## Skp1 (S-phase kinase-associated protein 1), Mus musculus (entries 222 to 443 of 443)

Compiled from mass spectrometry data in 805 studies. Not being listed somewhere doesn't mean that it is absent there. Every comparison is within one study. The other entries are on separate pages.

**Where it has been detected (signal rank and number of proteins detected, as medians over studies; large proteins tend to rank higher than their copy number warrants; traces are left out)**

* distal colon	no. 1300 of 6000 (1 study)
* bone marrow neutrophils	no. 1100 of 4000 (3 studies, 680 to 2400)
* cone photoreceptors	no. 580 of 1100 (1 study)
* intestinal villus	no. 560 of 1000 (1 study)
* spleen B cells	no. 1400 of 5900 (2 studies, 1300 to 1400)
* hepatocytes	no. 1300 of 5300 (4 studies, 360 to 4700)
* Th17 cells	no. 1200 of 4600 (2 studies, 1100 to 1300)
* kidney cortex	no. 740 of 1700 (2 studies, 510 to 980)
* hippocampal slice culture	no. 770 of 1800 (1 study)
* synovial fluid	no. 810 of 2000 (1 study)
* KP-1 cells	no. 1100 of 3600 (1 study)
* sublingual gland	no. 1100 of 3900 (1 study)
* activated B cells	no. 1600 of 7800 (2 studies, 1200 to 2000)
* Pfa1 embryonic fibroblasts	no. 970 of 2800 (1 study)
* tail tendon	no. 900 of 2300 (1 study)
* circle of Willis	no. 1200 of 4000 (1 study)
* cardiomyocytes	no. 1400 of 5800 (2 studies, 570 to 2300)
* glomerulus	no. 1200 of 4200 (5 studies, 1000 to 1600)
* RAW264.7 cells	no. 1300 of 4900 (5 studies, 650 to 2400)
* naive CD4+ T cells	no. 1100 of 3100 (1 study)
* extensor digitorum longus muscle	no. 1100 of 3400 (2 studies, 890 to 1300)
* paw skin	no. 1600 of 6900 (2 studies, 1500 to 1700)
* primary hepatocytes	no. 1300 of 4900 (2 studies, 600 to 2100)
* colonic mucus	no. 750 of 1500 (1 study)
* alveolar type 2 cells	no. 1200 of 3700 (1 study)
* proximal colon	no. 1500 of 5900 (1 study)
* calvaria	no. 1300 of 4600 (1 study)
* heart left ventricle	no. 1000 of 2900 (5 studies, 540 to 1800)
* aorta	no. 1200 of 4000 (4 studies, 720 to 1700)
* colon	no. 1200 of 3400 (11 studies, middle half 930 to 1700)
* small intestine epithelium	no. 1300 of 4200 (2 studies, 880 to 1700)
* back skin	no. 1200 of 3600 (1 study)
* urine	no. 890 of 2000 (1 study)
* bone marrow inflammatory monocytes	no. 1600 of 6700 (1 study)
* LM3 cells	no. 1500 of 5800 (1 study)
* type II pneumocytes	no. 810 of 1600 (1 study)
* activated T cells	no. 960 of 2300 (1 study)
* B cells	no. 1600 of 6000 (3 studies, 1100 to 1900)
* skin	no. 1000 of 2600 (4 studies, 650 to 1100)
* Hoxb8-derived neutrophils	no. 1300 of 3900 (1 study)
* colon epithelial cells	no. 1400 of 4700 (5 studies, 790 to 3300)
* submandibular gland	no. 1300 of 3900 (1 study)
* LLC cells	no. 1500 of 5500 (1 study)
* bone marrow	no. 1100 of 2600 (5 studies, 460 to 1600)
* ileum (Mus musculus with Schistosoma mansoni)	no. 700 of 1100 (1 study)
* medial prefrontal cortex	no. 1000 of 2400 (1 study)
* adipose tissue	no. 1700 of 6500 (1 study)
* T-cell blasts	no. 1400 of 4100 (1 study)
* naive CD8+ T cells	no. 1500 of 4700 (2 studies, 1100 to 1900)
* Hoxb8-FL cells	no. 1100 of 2600 (1 study)
* flexor digitorum brevis muscle	no. 890 of 1700 (1 study)
* N9 microglia	no. 1700 of 6300 (1 study)
* Y1 cells	no. 1300 of 3400 (1 study)
* ileum	no. 890 of 1600 (3 studies, 750 to 1400)
* bone marrow-derived dendritic cells	no. 1200 of 2900 (2 studies)
* forepaw	no. 1300 of 3500 (1 study)
* bone marrow-derived macrophages	no. 1300 of 3600 (11 studies, middle half 1200 to 1500)
* immortalized macrophages	no. 1600 of 4900 (1 study)
* preosteoclasts	no. 1700 of 5600 (1 study)
* peritoneal exudate cells	no. 1600 of 4700 (1 study)
* spinal cord macrophages	no. 2100 of 8400 (1 study)
* lymph node T cells	no. 1900 of 7000 (1 study)
* RAW264.7 cells (Mus musculus with Streptococcus suis)	no. 1200 of 2800 (1 study)
* saliva	no. 1200 of 2700 (1 study)
* peritoneal mast cells	no. 1600 of 4700 (1 study)
* cancer-associated fibroblasts	no. 1800 of 5500 (1 study)
* pancreas	no. 2100 of 7400 (2 studies, 1200 to 2900)
* CT26 cells	no. 1100 of 2100 (1 study)
* immortalized bone marrow-derived macrophages	no. 1600 of 4300 (4 studies, 700 to 2000)
* reprogrammed hepatocytes	no. 1500 of 3800 (1 study)
* splenic CD4+ T cells	no. 1000 of 1700 (1 study)
* bone marrow monocytes	no. 1600 of 4100 (1 study)
* monocytic MDSCs	no. 1100 of 1900 (1 study)
* heart infarct border zone	no. 1300 of 2900 (1 study)
* gastric epithelial cells	no. 1700 of 4400 (1 study)
* bone marrow-derived macrophages (Mus musculus with Mycobacterium avium)	no. 1200 of 2100 (1 study)
* aortic arch	no. 1100 of 1900 (2 studies, 720 to 1500)
* bone marrow-derived dendritic cells (Mus musculus with Murine coronavirus)	no. 1300 of 2600 (1 study)
* IMG microglial cells	no. 2300 of 7700 (2 studies, 2100 to 2600)
* lung neutrophils	no. 1700 of 4000 (2 studies, 1000 to 2300)
* colon epithelium (Mus musculus with Citrobacter rodentium)	no. 2200 of 6300 (1 study)
* sperm	no. 1900 of 4600 (2 studies, 1700 to 2100)
* ML-1 cells	no. 2300 of 7000 (1 study)
* Purkinje cells	no. 1400 of 2600 (1 study)
* cultured microglia	no. 2400 of 7000 (1 study)
* leukemia stem cells	no. 2200 of 6100 (2 studies, 1500 to 2900)
* aortic root	no. 1400 of 2400 (1 study)
* liver-recruited macrophages	no. 2000 of 4600 (1 study)
* J774A.1 cells	no. 2300 of 5900 (1 study)
* tenocytes	no. 2500 of 6200 (1 study)
* right atrium	no. 2400 of 5500 (2 studies, 1200 to 3600)
* C2C12 cells	no. 2600 of 6100 (2 studies, 340 to 4800)
* induced regulatory T cells	no. 2100 of 3800 (1 study)
* visceral adipose tissue	no. 2700 of 6300 (2 studies, 1700 to 3700)
* cortical thymic epithelial cells	no. 2000 of 2900 (1 study)
* subcutaneous adipose tissue	no. 3000 of 6200 (2 studies, 1700 to 4300)
* BMA3.1A7 cells	no. 3100 of 5500 (1 study)
* lineage-negative bone marrow cells	no. 2800 of 4000 (1 study)
* thoracic aorta	no. 4100 of 7900 (1 study)

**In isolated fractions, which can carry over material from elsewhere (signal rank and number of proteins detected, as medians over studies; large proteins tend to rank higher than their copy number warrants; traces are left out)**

* cortical neuron neurites, neurites	no. 180 of 4500 (1 study)
* cortical neuron soma, soma	no. 280 of 5800 (1 study)
* astrocytes, culture medium	no. 220 of 3400 (1 study)
* cortical cultures, culture medium	no. 190 of 2500 (1 study)
* cortical cultures, culture medium (Mus musculus with Human alphaherpesvirus 1)	no. 200 of 2600 (1 study)
* brain microvessels, microvascular fragments	no. 430 of 9100 (1 study)
* gonadal white adipocytes, culture medium	no. 410 of 6900 (1 study)
* hippocampus, cytosol	no. 480 of 7800 (1 study)
* cerebral cortex, cytosol	no. 550 of 8200 (1 study)
* embryonic stem cells, nucleus	no. 400 of 4200 (3 studies, 330 to 410)
* prefrontal cortex, synaptic membranes	no. 340 of 3100 (1 study)
* hippocampus, synaptic membranes	no. 340 of 2900 (1 study)
* embryonic stem cells, mitotic chromosomes	no. 400 of 3100 (1 study)
* inferior colliculus, synaptosome-enriched P2 fraction	no. 510 of 4700 (1 study)
* kidney, nuclear extract	no. 660 of 7200 (1 study)
* dental epithelium, nucleus	no. 350 of 2000 (1 study)
* cerebral cortex, synaptoneurosomes	no. 580 of 5500 (2 studies, 490 to 660)
* spinal cord, insoluble fraction	no. 500 of 3800 (1 study)
* lung, nuclear extract	no. 710 of 7400 (1 study)
* mesothelial cells, cytosol	no. 540 of 4200 (1 study)
* brain and spinal cord, myelin	no. 550 of 4400 (1 study)
* embryonic stem cells, cytosol	no. 480 of 3300 (1 study)
* small intestinal epithelial cells, cytosol	no. 610 of 4900 (1 study)
* skeletal muscle, soluble fraction	no. 480 of 3100 (1 study)
* cerebellum, synaptic membranes	no. 490 of 3000 (1 study)
* sciatic nerve, myelin	no. 280 of 1000 (1 study)
* cerebral cortex, synaptosomes	no. 800 of 8100 (1 study)
* brain, extracellular vesicles	no. 370 of 1700 (2 studies, 350 to 390)
* hippocampus, soluble fraction	no. 360 of 1500 (1 study)
* hippocampus, synaptosomes	no. 590 of 4000 (4 studies, 500 to 700)
* E0771 LM2 cells, plasma membrane	no. 550 of 3300 (1 study)
* bone marrow neutrophils, neutrophil extracellular traps (Mus musculus with SFTS virus)	no. 640 of 4200 (1 study)
* brain, nucleus	no. 560 of 3100 (1 study)
* striatum, synaptosomes	no. 910 of 7800 (1 study)
* brain, synaptoneurosomes	no. 680 of 4300 (1 study)
* liver, nuclear extract	no. 870 of 6500 (1 study)
* embryonic fibroblasts, chromatin gradient fraction 4	no. 480 of 1900 (1 study)
* liver, cytoplasm	no. 900 of 6600 (1 study)
* bone marrow neutrophils, neutrophil extracellular traps	no. 790 of 4600 (1 study)
* embryonic stem cells, nuclear extract	no. 670 of 3200 (2 studies, 460 to 870)
* bone marrow, cytoplasm	no. 1000 of 7300 (1 study)
* brain endothelial cells, culture medium	no. 530 of 2000 (1 study)
* mesothelial cells, membranes	no. 940 of 6000 (1 study)
* frontal cortex, synaptosomes	no. 660 of 2800 (1 study)
* primary hepatocytes, culture medium	no. 660 of 2900 (1 study)
* brain, pericentric heterochromatin	no. 660 of 2800 (1 study)
* pancreatic cancer cells, culture medium	no. 680 of 2800 (1 study)
* embryonic fibroblasts, culture medium	no. 610 of 2300 (2 studies, 200 to 1000)
* liver, pericentric heterochromatin	no. 640 of 2100 (1 study)
* brain, mitochondria	no. 810 of 3100 (1 study)
* primary myoblasts, cytoplasm	no. 920 of 3800 (1 study)
* embryonic stem cells, chromatin	no. 1200 of 6100 (2 studies, 890 to 1400)
* synaptosomes	no. 870 of 3000 (1 study)
* retina photoreceptor segments, photoreceptor segments	no. 900 of 3000 (1 study)
* pluripotent stem cells, chromatin	no. 1300 of 5600 (1 study)
* small intestinal epithelial cells, membranes	no. 1400 of 6400 (1 study)
* pancreas, soluble fraction	no. 1100 of 4000 (1 study)

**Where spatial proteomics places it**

* cytosol	RAW264.7 cells
* cytoplasm	liver

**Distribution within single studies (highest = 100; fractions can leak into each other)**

* brain 100, kidney 41, liver 38
* thymus 100, kidney 68, spleen 55, lung 26
* MII oocytes 100, 4-cell embryo 93, late 2-cell embryo 89, late 1-cell embryo 79, down to blastocyst 14
* microglia 100, BV-2 cells 87, cultured microglia 26
* brain 100, liver 48, kidney 45
* brain 100, skeletal muscle 97, kidney 94, heart 71, down to spleen 15
* sciatic nerve 100, dorsal root ganglion 94, dorsal spinal cord 89, paw skin 29
* fractions of neural stem cells: cytosol 100, whole 62, nucleus 41
* fractions of 4T1 cells: 2800 g pellet 100, large extracellular vesicles 96, blebbisomes 58, small extracellular vesicles 48, down to motile vesicles 39

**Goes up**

* activated vs naive — primary B cells from mouse lymph nodes — 2x (n=3)
* DSS colitis day 80 vs healthy — decellularized extracellular matrix of colon from mice — 1.8x (n=5)
* heterozygous Chchd10 mutant knock-in vs wild type — heart tissue of mice — 1.9x (n=4)
* high-fat diet-induced obesity vs chow-fed control — inguinal white adipose tissue of adult male C57BL/6J mice — 2.2x (n=5)
* NRF1 knockout vs control — liver of adult C57BL/6 mice — 1.6x (n=12)
* hepatocyte-specific Atg7 knockout vs control — cytoplasmic fraction of livers from 3-month-old C57BL/6 mice — 1.5x
* lean-mouse adipocyte EVs (ultracentrifugation) vs vehicle — SILAC heavy-labelled mouse MIN6 insulinoma cells — 1.7x (n=4)
* obese-mouse adipocyte EVs (ultracentrifugation) vs vehicle — SILAC heavy-labelled mouse MIN6 insulinoma cells — 1.7x (n=4)
* postnatal day 5 vs day 2 — oocytes isolated from mouse ovaries — 7.8x (n=6)
* postnatal day 10 vs day 5 — oocytes isolated from mouse ovaries — 2.4x (n=6)
* postnatal day 15 vs day 10 — oocytes isolated from mouse ovaries — 2.4x (n=6)
* smooth muscle-specific LRP1 knockout vs wild type — superior mesenteric artery of 14-week-old mice — 3.4x (n=4)

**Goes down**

* 8-cell embryo vs 4-cell embryo — mouse oocytes and preimplantation embryos — 2x (n=3)
* blastocyst vs full-grown oocyte — blastocysts from C57BL/6J female x PWK/PhJ male mice, cultured in vitro from 8-cell embryos vs full-grown oocytes of C57BL/6J female mice — 6.4x (n=2)
* neonatal vs normal-hearing adult — cochleae of male BALB/c mice vs cochleae of adult male BALB/c mice — 6.2x (n=3)
* ZNG1 mutant vs wild type, both with Beng50 — cultured mouse cells with mutant ZNG1 vs cultured mouse cells with wild-type ZNG1 — 1.7x (n=4)
* Elp3 knockout vs control, both with 50 nM rapamycin — mouse EPP2 pancreatic cancer cells with doxycycline-induced Cas9 — 1.6x (n=5)
* Sindbis-eGFP vector (72 h) vs PBS injection — organotypic hippocampal slice cultures from C57BL/6 mouse pups — 1.6x (n=6)
* day 4 neutrophils vs day 0 progenitors, control cells — neutrophils differentiated from mouse Hoxb8 cells for 4 days vs mouse Hoxb8 cell-derived progenitors, before differentiation — 1.6x (n=3)
* p62 T352A knock-in vs p62 wild type, both with hepatocyte Atg7 knockout — cytoplasmic fraction of livers from 3-month-old C57BL/6 mice — 1.6x
* 4F mini-oocytes (day 21) vs in vivo fully grown oocytes — oocyte-like cells (mini-oocytes) induced in culture from mouse embryonic stem cells vs fully grown oocytes collected from ovaries of mice — 6.3x (n=3)
* 8F mini-oocytes (day 21) vs in vivo fully grown oocytes — oocyte-like cells (mini-oocytes) induced in culture from mouse embryonic stem cells vs fully grown oocytes collected from ovaries of mice — 5.4x (n=3)
* cycloheximide vs control — mouse NIH/3T3 fibroblasts — 1.8x (n=4)
* 24 h 2D culture of primary hepatocytes vs whole liver — primary hepatocytes isolated from liver of adult male C57BL/6NTac mice and 2D-cultured vs liver of adult male C57BL/6NTac mice — 2.5x (n=8)
* fluvastatin pre-treatment vs none, both LPS + IL-4 in normal medium — splenic B cells from adult C57BL/6J mice — 1.5x (n=4)

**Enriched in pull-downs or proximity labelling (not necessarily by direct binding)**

* 10 µM sterculic acid vs vehicle, both after 100 ng/mL LPS for 24 h — streptavidin pull-downs of biotin-tetrazine clicked proteins from mouse DC2.4 dendritic cells — 2x (n=3)
* Advillin-Cre TurboID vs Cre-negative control, both given biotin water — streptavidin pull-downs from L3-L5 dorsal root ganglia of adult mice fed biotin water — 5.6x (n=8)
* Mta3-FLAG pull-down vs untagged control pull-down — anti-FLAG pull-downs from nuclear extracts of mouse E14 embryonic stem cells — 2.9x (n=3, technical repeats)
* KLF5 antibody pull-down vs IgG control — anti-KLF5 and control IgG immunoprecipitations from mouse E14 embryonic stem cells — 4.5x (n=3)
* GST-Zfp697 pull-down vs GST alone — GST pull-downs from nuclear extracts of livers of adult male C57BL/6N mice — 2.1x (n=3)
* BMAL1 pull-down vs IgG control, ZT7 — chromatin immunoprecipitates from formaldehyde-crosslinked lung of C57BL/6N mice — quantified only in BMAL1 ZT7 (n=3)
* HA-FLAG-CCNF pull-down vs HA-FLAG-TBC1D7 pull-down — anti-HA pull-downs from mouse N2a cells stably expressing HA-FLAG-tagged proteins — quantified only in CCNF bait (n=3)
* IL-17 stimulation (15 min) vs post-lysis control — IL-17 receptor complex pull-downs from mouse ST2 cells — 6.3x (n=5)
* SF-IL-17A stimulation of cells (15 min) vs SF-IL-17A added after lysis — SF-IL-17A tandem affinity pull-downs from mouse ST2 stromal cells — 8.4x (n=13)
* KLF5 antibody pull-down vs IgG control — anti-KLF5 and control IgG immunoprecipitations from mouse trophoblast stem cells — 10x (n=3)

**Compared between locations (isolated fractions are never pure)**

* MoVes vs large EVs — extracellular vesicles from mouse 4T1 breast cancer cells — 2.8x lower (n=3)
* CD11b-high vs CD11b-low precursors, both from control mice — Mus musculus bone marrow monocytes — 1.5x higher (n=4)
* brain capillary fraction vs whole brain lysate — Mus musculus — 2.1x lower (n=4)
* isolated brain endothelial cells vs full brain tissue — Mus musculus — 2.2x lower (n=4)
* kidney vs brain — Mus musculus — 2.4x lower (n=2)
* kidney vs brain — Mus musculus — 2.3x lower (n=2)
* kidney vs liver, ZT7 — Mus musculus nuclear extract — 1.6x higher (n=3)
* Lgr5-high cells vs Lgr5-low cells — Mus musculus — 1.8x higher (n=12)
* liver vs brain — Mus musculus — 2.7x lower (n=2)
* liver vs brain — Mus musculus — 2.1x lower (n=2)
* lung vs kidney — Mus musculus — 2.4x lower (n=3)
* nucleus vs whole cell input — mouse neural stem cells — 1.5x lower (n=4)
* nucleus vs cytosol — mouse neural stem cells — 2.5x lower (n=4)
* pDC vs cDC2 — Mus musculus — 2.7x higher (n=4)
* thymus vs spleen — Mus musculus — 1.6x higher (n=3)

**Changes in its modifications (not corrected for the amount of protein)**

* T131 phosphorylation (Q9WTX5): ruxolitinib and EPO vs EPO alone, wild-type JAK2 — mouse Ba/F3 pro-B cells expressing JAK2 — 1.7x lower (n=4)
* T131 phosphorylation (Q9WTX5): HBSS starvation (1 h) vs fed DMEM, in ULK1-re-expressing cells — ULK1/ULK2 double knockout mouse embryonic fibroblasts — 2.1x higher (n=5)
* T131 phosphorylation (Q9WTX5): long-acting glucagon analogue vs vehicle, chow diet — liver of mice — 2.1x lower (n=4)
* T131 phosphorylation (Q9WTX5): Fgfr2 lacking exon 18 overexpression vs GFP — mouse NMuMG mammary epithelial cells stably expressing the indicated construct — 1.5x higher (n=4)
* T131 phosphorylation (Q9WTX5): Fgfr2 lacking exon 18 fused to Bicc1 vs full-length Fgfr2 fused to Bicc1 — mouse NMuMG mammary epithelial cells stably expressing the indicated construct — 1.5x higher (n=3)